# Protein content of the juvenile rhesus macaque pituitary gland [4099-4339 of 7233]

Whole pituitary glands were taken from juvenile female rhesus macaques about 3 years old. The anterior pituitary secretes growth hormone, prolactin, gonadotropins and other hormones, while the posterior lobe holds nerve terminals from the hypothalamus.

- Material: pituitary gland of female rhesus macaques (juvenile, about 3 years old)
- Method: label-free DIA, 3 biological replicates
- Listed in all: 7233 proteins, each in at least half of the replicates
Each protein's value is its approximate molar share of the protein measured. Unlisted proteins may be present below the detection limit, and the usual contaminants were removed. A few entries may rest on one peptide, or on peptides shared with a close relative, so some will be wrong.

| rank | gene or accession | protein name | amount (ppm) | detected in |
| --- | --- | --- | --- | --- |
| 4099 | UBE2D4 | E2 ubiquitin-conjugating enzyme | 8.9 | 3/3 |
| 4100 | A0A1D5Q082 |  | 8.9 | 3/3 |
| 4101 | RAB24 | Ras-related protein Rab-24 | 8.9 | 3/3 |
| 4102 | WDR44 | WD repeat-containing protein 44 | 8.9 | 3/3 |
| 4103 | CHPF | Hexosyltransferase | 8.9 | 3/3 |
| 4104 | TRMT10C | tRNA methyltransferase 10 homolog C | 8.9 | 3/3 |
| 4105 | A0A1D5R7L4 |  | 8.9 | 3/3 |
| 4106 | PLEKHB2 | Pleckstrin homology domain containing B2 | 8.9 | 3/3 |
| 4107 | MRPL46 | Large ribosomal subunit protein mL46 | 8.9 | 3/3 |
| 4108 | RARRES1 | Retinoic acid receptor responder 1 | 8.9 | 3/3 |
| 4109 | ARHGEF2 | Rho guanine nucleotide exchange factor 2 | 8.9 | 3/3 |
| 4110 | SLFN5 | Schlafen family member 5 | 8.9 | 3/3 |
| 4111 | ADCY5 | Adenylate cyclase type 5 | 8.9 | 3/3 |
| 4112 | B4GALT1 | Beta-1,4-galactosyltransferase | 8.9 | 3/3 |
| 4113 | RARS2 | Probable arginine--tRNA ligase, mitochondrial | 8.9 | 3/3 |
| 4114 | SYNM | Synemin isoform A | 8.9 | 3/3 |
| 4115 | LAMC2 | Laminin subunit gamma-2 | 8.9 | 3/3 |
| 4116 | APCS | Pentraxin family member | 8.9 | 3/3 |
| 4117 | TRPM7 | Signal peptide peptidase-like 2A | 8.8 | 3/3 |
| 4118 | YKT6 | Synaptobrevin homolog YKT6 | 8.8 | 3/3 |
| 4119 | A0A1D5QLY0 |  | 8.8 | 3/3 |
| 4120 | SEMA3A | Semaphorin 3A | 8.8 | 3/3 |
| 4121 | TMEM175 | Endosomal/lysosomal proton channel TMEM175 | 8.8 | 3/3 |
| 4122 | A0A1D5QRF5 |  | 8.8 | 3/3 |
| 4123 | H1-5 | H1.5 linker histone, cluster member | 8.8 | 3/3 |
| 4124 | MAP7 | Microtubule associated protein 7 | 8.8 | 3/3 |
| 4125 | F7FQQ0 |  | 8.8 | 3/3 |
| 4126 | NGLY1 | Peptide-N(4)-(N-acetyl-beta-glucosaminyl)asparagine amidase | 8.8 | 3/3 |
| 4127 | F6PSR3 |  | 8.8 | 3/3 |
| 4128 | F7HT67 |  | 8.8 | 2/3 |
| 4129 | XRN1 | 5'-3' exoribonuclease 1 | 8.8 | 3/3 |
| 4130 | RFC4 | Replication factor C subunit 4 | 8.8 | 3/3 |
| 4131 | EXOG | Nuclease EXOG, mitochondrial | 8.8 | 3/3 |
| 4132 | CLCN3 | Chloride channel protein | 8.8 | 3/3 |
| 4133 | NUP62 | Nuclear pore glycoprotein p62 | 8.8 | 3/3 |
| 4134 | WDR43 | WD repeat-containing protein 43 | 8.8 | 3/3 |
| 4135 | SIGMAR1 | Sigma non-opioid intracellular receptor 1 | 8.8 | 3/3 |
| 4136 | ATG14 | Autophagy related 14 | 8.8 | 3/3 |
| 4137 | A0A1D5Q566 |  | 8.8 | 3/3 |
| 4138 | EGK_18699 | Mitochondrial peptide methionine sulfoxide reductase | 8.7 | 3/3 |
| 4139 | EGK_05656 | Sulfotransferase | 8.7 | 3/3 |
| 4140 | A0A1D5QW74 |  | 8.7 | 2/3 |
| 4141 | CAMSAP1 | Calmodulin regulated spectrin associated protein 1 | 8.7 | 3/3 |
| 4142 | WASF1 | Wiskott-Aldrich syndrome protein family member | 8.7 | 3/3 |
| 4143 | TLK2 | non-specific serine/threonine protein kinase | 8.7 | 3/3 |
| 4144 | A0A0H4LDU5 | Immunglobulin light chain variable region | 8.7 | 2/3 |
| 4145 | A0A1D5Q7S9 |  | 8.7 | 3/3 |
| 4146 | CEP41 | Centrosomal protein of 41 kDa | 8.7 | 3/3 |
| 4147 | RSL1D1 | Ribosomal L1 domain-containing protein 1 | 8.7 | 3/3 |
| 4148 | LOC107000561 | Uncharacterized protein | 8.7 | 2/3 |
| 4149 | CPA5 | Carboxypeptidase A5 | 8.7 | 3/3 |
| 4150 | CARS2 | Probable cysteine--tRNA ligase, mitochondrial | 8.7 | 3/3 |
| 4151 | HSPBP1 | Hsp70-binding protein 1 | 8.7 | 3/3 |
| 4152 | ATPAF1 | ATP synthase mitochondrial F1 complex assembly factor 1 isoform 1 | 8.7 | 3/3 |
| 4153 | VMP1 | Vacuole membrane protein 1 | 8.7 | 3/3 |
| 4154 | DNAJB4 | DnaJ heat shock protein family (Hsp40) member B4 | 8.7 | 3/3 |
| 4155 | A0A1D5Q209 |  | 8.7 | 3/3 |
| 4156 | XRCC1 | X-ray repair cross complementing 1 | 8.6 | 3/3 |
| 4157 | CNNM3 | Metal transporter | 8.6 | 3/3 |
| 4158 | F7C5U8 |  | 8.6 | 3/3 |
| 4159 | CDC123 | Translation initiation factor eIF2 assembly protein | 8.6 | 3/3 |
| 4160 | TRAPPC13 | Trafficking protein particle complex subunit 13 | 8.6 | 3/3 |
| 4161 | EGK_01337 | Integrator complex subunit 3 | 8.6 | 3/3 |
| 4162 | TJP2 | Tight junction protein 2 | 8.6 | 3/3 |
| 4163 | A0A1D5QZ39 |  | 8.6 | 3/3 |
| 4164 | A0A1D5QGS0 |  | 8.6 | 3/3 |
| 4165 | RAB2B | small monomeric GTPase | 8.6 | 3/3 |
| 4166 | A0A1D5RJA5 |  | 8.6 | 3/3 |
| 4167 | MAN1A2 | alpha-1,2-Mannosidase | 8.6 | 3/3 |
| 4168 | LMCD1 | LIM and cysteine-rich domains protein 1 | 8.6 | 3/3 |
| 4169 | F7HHI6 |  | 8.6 | 3/3 |
| 4170 | A0A1D5QQ96 |  | 8.6 | 3/3 |
| 4171 | XPOT | Exportin-T | 8.6 | 3/3 |
| 4172 | AFTPH | Aftiphilin | 8.6 | 3/3 |
| 4173 | SMYD4 | Protein-lysine N-methyltransferase SMYD4 | 8.6 | 2/3 |
| 4174 | A0A1D5RK89 |  | 8.6 | 3/3 |
| 4175 | RUFY1 | RUN and FYVE domain-containing protein 1 | 8.6 | 3/3 |
| 4176 | ITSN1 | Intersectin-1 | 8.6 | 3/3 |
| 4177 | CKM | Creatine kinase M-type | 8.6 | 3/3 |
| 4178 | DPP6 | A-type potassium channel modulatory protein DPP6 | 8.6 | 3/3 |
| 4179 | DYNLL1 | Dynein light chain | 8.6 | 2/3 |
| 4180 | EML6 | EMAP like 6 | 8.6 | 3/3 |
| 4181 | GPM6B | Glycoprotein M6B | 8.6 | 3/3 |
| 4182 | PPP1R3D | Protein phosphatase 1 regulatory subunit | 8.6 | 3/3 |
| 4183 | RBP1 | Retinol binding protein 1 | 8.5 | 3/3 |
| 4184 | IQGAP2 | Ras GTPase-activating-like protein IQGAP2 | 8.5 | 3/3 |
| 4185 | LARP4B | La ribonucleoprotein 4B | 8.5 | 3/3 |
| 4186 | VSTM2L | V-set and transmembrane domain-containing protein 2-like protein | 8.5 | 3/3 |
| 4187 | MEF2D | Myocyte enhancer factor 2D | 8.5 | 3/3 |
| 4188 | ACSF3 | Malonate--CoA ligase ACSF3, mitochondrial | 8.5 | 3/3 |
| 4189 | AKAP1 | A-kinase anchor protein 1, mitochondrial | 8.5 | 3/3 |
| 4190 | DFFA | DNA fragmentation factor subunit alpha | 8.5 | 3/3 |
| 4191 | AZI2 | 5-azacytidine-induced protein 2 | 8.5 | 3/3 |
| 4192 | SDCBP | Syndecan binding protein | 8.5 | 3/3 |
| 4193 | APOC1A | Apolipoprotein C-I, acidic form | 8.5 | 3/3 |
| 4194 | PRKAR1B | Protein kinase cAMP-dependent type I regulatory subunit beta | 8.5 | 3/3 |
| 4195 | PDE3A | Phosphodiesterase | 8.5 | 3/3 |
| 4196 | GPCPD1 | Glycerophosphocholine phosphodiesterase GPCPD1 | 8.5 | 3/3 |
| 4197 | CSTF1 | Cleavage stimulation factor subunit 1 | 8.5 | 3/3 |
| 4198 | MAN1B1 | alpha-1,2-Mannosidase | 8.5 | 3/3 |
| 4199 | MRPS14 | 28S ribosomal protein S14, mitochondrial | 8.5 | 3/3 |
| 4200 | EGK_16541 | Neurolysin, mitochondrial | 8.5 | 3/3 |
| 4201 | NEDD4L | E3 ubiquitin-protein ligase NEDD4-like | 8.5 | 3/3 |
| 4202 | PAWR | Pro-apoptotic WT1 regulator | 8.5 | 3/3 |
| 4203 | ITSN2 | Intersectin 2 | 8.5 | 3/3 |
| 4204 | A0A1D5R6S6 |  | 8.5 | 3/3 |
| 4205 | ATP11A | Phospholipid-transporting ATPase | 8.5 | 3/3 |
| 4206 | UFSP2 | Ufm1-specific protease 2 | 8.4 | 3/3 |
| 4207 | PLBD1 | Phospholipase B-like | 8.4 | 3/3 |
| 4208 | IDE | Insulin-degrading enzyme | 8.4 | 3/3 |
| 4209 | ITM2B | Integral membrane protein 2 | 8.4 | 3/3 |
| 4210 | AMT | Aminomethyltransferase | 8.4 | 3/3 |
| 4211 | HEXD | Hexosaminidase D | 8.4 | 3/3 |
| 4212 | LOC720345 | Gamma-glutamyltransferase 5 | 8.4 | 2/3 |
| 4213 | EGK_04223 | L-serine deaminase | 8.4 | 2/3 |
| 4214 | MZT2B | Mitotic spindle organizing protein 2B | 8.4 | 3/3 |
| 4215 | TP73 | Tumor protein p73 | 8.4 | 3/3 |
| 4216 | NEO1 | Neogenin | 8.4 | 3/3 |
| 4217 | A0A1D5R280 |  | 8.4 | 3/3 |
| 4218 | EGK_01668 | Choline/ethanolamine transporter FLVCR1 | 8.4 | 3/3 |
| 4219 | POLR2M | DNA-directed RNA polymerase II subunit GRINL1A | 8.4 | 3/3 |
| 4220 | ATPAF2 | ATP synthase mitochondrial F1 complex assembly factor 2 | 8.4 | 3/3 |
| 4221 | GON7 | GON7 subunit of KEOPS complex | 8.4 | 3/3 |
| 4222 | DHX36 | ATP-dependent DNA/RNA helicase DHX36 | 8.4 | 3/3 |
| 4223 | ADGRL1 | Adhesion G protein-coupled receptor L1 | 8.4 | 3/3 |
| 4224 | A0A1D5QA96 |  | 8.4 | 3/3 |
| 4225 | CDC34 | E2 ubiquitin-conjugating enzyme | 8.4 | 3/3 |
| 4226 | TNFRSF6B | TNF receptor superfamily member 6b | 8.4 | 3/3 |
| 4227 | EGK_06042 | Menin | 8.4 | 3/3 |
| 4228 | LPIN1 | phosphatidate phosphatase | 8.4 | 3/3 |
| 4229 | CPSF2 | Cleavage and polyadenylation specificity factor subunit 2 | 8.4 | 3/3 |
| 4230 | KDM3B | Lysine-specific demethylase | 8.4 | 3/3 |
| 4231 | A0A1D5QTM7 |  | 8.4 | 2/3 |
| 4232 | PLGRKT | Plasminogen receptor with a C-terminal lysine | 8.4 | 3/3 |
| 4233 | CHMP4A | Transmembrane 9 superfamily member | 8.4 | 3/3 |
| 4234 | MCAT | Malonyl-CoA-acyl carrier protein transacylase, mitochondrial | 8.4 | 3/3 |
| 4235 | EGK_08758 | Proteasome activator complex subunit 3 | 8.4 | 3/3 |
| 4236 | SUPT4H1 | Transcription elongation factor SPT4 | 8.4 | 3/3 |
| 4237 | PCIF1 | mRNA (2'-O-methyladenosine-N(6)-)-methyltransferase | 8.4 | 3/3 |
| 4238 | F6QTW7 |  | 8.4 | 3/3 |
| 4239 | CALY | Calcyon neuron specific vesicular protein | 8.4 | 2/3 |
| 4240 | ADNP | Activity-dependent neuroprotector homeobox protein | 8.4 | 3/3 |
| 4241 | MTIF3 | Translation initiation factor IF-3, mitochondrial | 8.3 | 3/3 |
| 4242 | DPT | Dermatopontin | 8.3 | 3/3 |
| 4243 | STX1B | Syntaxin-1B | 8.3 | 3/3 |
| 4244 | RAB25 | Ras-related protein Rab-25 | 8.3 | 3/3 |
| 4245 | EGK_20633 | Histone deacetylase | 8.3 | 3/3 |
| 4246 | NFU1 | NFU1 iron-sulfur cluster scaffold homolog, mitochondrial | 8.3 | 3/3 |
| 4247 | EGK_12823 | Ubiquinone biosynthesis protein | 8.3 | 3/3 |
| 4248 | BRD4 | Bromodomain containing 4 | 8.3 | 3/3 |
| 4249 | NUB1 | NEDD8 ultimate buster 1 | 8.3 | 3/3 |
| 4250 | GOLGA7 | Golgin subfamily A member 7 | 8.3 | 3/3 |
| 4251 | EGK_05163 | General transcription factor 3C polypeptide 2 | 8.3 | 3/3 |
| 4252 | A0A1D5RGV2 | Ig-like domain-containing protein | 8.3 | 2/3 |
| 4253 | F6W2W2 |  | 8.3 | 3/3 |
| 4254 | PTPRF | Receptor-type tyrosine-protein phosphatase F | 8.3 | 3/3 |
| 4255 | PRMT3 | Protein arginine N-methyltransferase 3 | 8.3 | 3/3 |
| 4256 | EGK_17385 | Complex I intermediate-associated protein 30, mitochondrial | 8.3 | 3/3 |
| 4257 | LOC100430319 | PZP alpha-2-macroglobulin like | 8.3 | 3/3 |
| 4258 | CAMK2A | calcium/calmodulin-dependent protein kinase | 8.3 | 3/3 |
| 4259 | OGFOD2 | 2-oxoglutarate and iron dependent oxygenase domain containing 2 | 8.3 | 3/3 |
| 4260 | A0A1D5QD33 |  | 8.3 | 3/3 |
| 4261 | PAK4 | non-specific serine/threonine protein kinase | 8.2 | 3/3 |
| 4262 | HBG | Hemoglobin subunit gamma | 8.2 | 2/3 |
| 4263 | SLC2A4 | Solute carrier family 2, facilitated glucose transporter member 4 | 8.2 | 2/3 |
| 4264 | DTYMK | Thymidylate kinase | 8.2 | 3/3 |
| 4265 | A0A1D5QEJ1 |  | 8.2 | 2/3 |
| 4266 | COMMD3 | COMM domain-containing protein 3 | 8.2 | 3/3 |
| 4267 | WASHC4 | WASH complex subunit 4 | 8.2 | 3/3 |
| 4268 | CD276 | CD276 antigen | 8.2 | 3/3 |
| 4269 | TTC39B | Tetratricopeptide repeat protein 39B | 8.2 | 3/3 |
| 4270 | PDLIM4 | PDZ and LIM domain protein 4 | 8.2 | 3/3 |
| 4271 | C18orf8 | Regulator of MON1-CCZ1 complex | 8.2 | 3/3 |
| 4272 | WNK1 | non-specific serine/threonine protein kinase | 8.2 | 3/3 |
| 4273 | PPP6C | Serine/threonine-protein phosphatase | 8.2 | 3/3 |
| 4274 | A0A1D5RAA7 |  | 8.2 | 3/3 |
| 4275 | A0A1D5RCY5 |  | 8.2 | 3/3 |
| 4276 | BRCC3 | Lys-63-specific deubiquitinase | 8.2 | 3/3 |
| 4277 | RABGAP1 | Rab GTPase-activating protein 1 | 8.2 | 3/3 |
| 4278 | MAP7D1 | MAP7 domain-containing protein 1 | 8.2 | 3/3 |
| 4279 | EGK_16711 | Aminopeptidase | 8.2 | 3/3 |
| 4280 | INTS1 | Integrator complex subunit 1 | 8.2 | 3/3 |
| 4281 | KANK1 | KN motif and ankyrin repeat domains 1 | 8.2 | 3/3 |
| 4282 | F7DMD8 |  | 8.2 | 3/3 |
| 4283 | EGK_16946 | Cadherin domain-containing protein | 8.2 | 2/3 |
| 4284 | PLCB4 | 1-phosphatidylinositol 4,5-bisphosphate phosphodiesterase | 8.2 | 3/3 |
| 4285 | RTF1 | RNA polymerase-associated protein RTF1 homolog | 8.2 | 3/3 |
| 4286 | G7NJH9 |  | 8.1 | 3/3 |
| 4287 | F6UQ21 |  | 8.1 | 3/3 |
| 4288 | CFAP36 | Cilia- and flagella-associated protein 36 | 8.1 | 3/3 |
| 4289 | NOPCHAP1 | NOP protein chaperone 1 | 8.1 | 2/3 |
| 4290 | GTF3C1 | Ral transcription factor IIIC subunit 1 | 8.1 | 3/3 |
| 4291 | ZNF579 | Zinc finger protein 579 | 8.1 | 3/3 |
| 4292 | ARID2 | AT-rich interactive domain-containing protein 2 | 8.1 | 3/3 |
| 4293 | PSMB8 | Proteasome subunit beta | 8.1 | 3/3 |
| 4294 | POLDIP2 | Polymerase delta-interacting protein 2 | 8.1 | 3/3 |
| 4295 | F7GTZ5 |  | 8.1 | 3/3 |
| 4296 | PRR36 | Proline rich 36 | 8.1 | 3/3 |
| 4297 | CTSK | Cathepsin K | 8.1 | 3/3 |
| 4298 | SWAP70 | Switch-associated protein 70 | 8.1 | 3/3 |
| 4299 | EGK_09083 | Amino acid transporter transmembrane domain-containing protein | 8.1 | 3/3 |
| 4300 | MRPL24 | Large ribosomal subunit protein uL24m | 8.1 | 3/3 |
| 4301 | A0A1D5RL12 |  | 8.1 | 3/3 |
| 4302 | PTPMT1 | Phosphatidylglycerophosphatase and protein-tyrosine phosphatase 1 | 8.1 | 3/3 |
| 4303 | SORBS1 | Sorbin and SH3 domain-containing protein 1 isoform 6 | 8.1 | 3/3 |
| 4304 | WDR37 | WD repeat-containing protein 37 | 8.1 | 3/3 |
| 4305 | MLF2 | Myeloid leukemia factor 2 | 8.1 | 3/3 |
| 4306 | PCOLCE | Procollagen C-endopeptidase enhancer 1 | 8.1 | 3/3 |
| 4307 | EGK_15377 | Nuclear receptor coactivator 7 | 8.1 | 3/3 |
| 4308 | KPNA1 | Importin subunit alpha | 8.1 | 3/3 |
| 4309 | SLC12A7 | Solute carrier family 12 member 7 | 8.1 | 3/3 |
| 4310 | EXOC5 | Exocyst complex component 5 | 8.1 | 3/3 |
| 4311 | UPF2 | UPF2 regulator of nonsense mediated mRNA decay | 8.1 | 3/3 |
| 4312 | TOR1B | Torsin family 1 member B | 8.1 | 3/3 |
| 4313 | TMEM115 | Transmembrane protein 115 | 8.1 | 3/3 |
| 4314 | F7F9F8 |  | 8.1 | 3/3 |
| 4315 | C14H11orf98 | Integrator complex subunit 5 | 8 | 3/3 |
| 4316 | KLKB1 | Plasma kallikrein | 8 | 3/3 |
| 4317 | PLA2G15 | Lysosomal phospholipase A and acyltransferase | 8 | 3/3 |
| 4318 | A0A1D5RK01 |  | 8 | 3/3 |
| 4319 | A0A1D5Q686 |  | 8 | 3/3 |
| 4320 | ADAMTSL2 | ADAMTS like 2 | 8 | 3/3 |
| 4321 | TXN2 | Thioredoxin, mitochondrial | 8 | 3/3 |
| 4322 | MAPKAPK2 | non-specific serine/threonine protein kinase | 8 | 3/3 |
| 4323 | EIF4EBP3 | Eukaryotic translation initiation factor 4E binding protein 3 | 8 | 3/3 |
| 4324 | G7MI49 |  | 8 | 3/3 |
| 4325 | RMND1 | Required for meiotic nuclear division 1 homolog | 8 | 3/3 |
| 4326 | ABR | Active breakpoint cluster region-related protein | 8 | 3/3 |
| 4327 | CSNK1D | non-specific serine/threonine protein kinase | 8 | 3/3 |
| 4328 | APP | Amyloid-beta precursor protein | 8 | 3/3 |
| 4329 | INTS10 | Integrator complex subunit 10 | 8 | 3/3 |
| 4330 | F7HRI3 |  | 8 | 3/3 |
| 4331 | BMPER | BMP-binding endothelial regulator protein | 8 | 3/3 |
| 4332 | GGT7 | Glutathione hydrolase | 8 | 3/3 |
| 4333 | PLEKHA6 | Pleckstrin homology domain containing A6 | 8 | 3/3 |
| 4334 | RPH3AL | Rab effector Noc2 | 8 | 3/3 |
| 4335 | PLCG1 | 1-phosphatidylinositol 4,5-bisphosphate phosphodiesterase gamma | 8 | 3/3 |
| 4336 | A0A1D5Q7G0 |  | 8 | 3/3 |
| 4337 | OPLAH | 5-oxoprolinase, ATP-hydrolysing | 8 | 3/3 |
| 4338 | ACSL4 | long-chain-fatty-acid--CoA ligase | 8 | 3/3 |
| 4339 | A0A1D5R7I1 |  | 8 | 3/3 |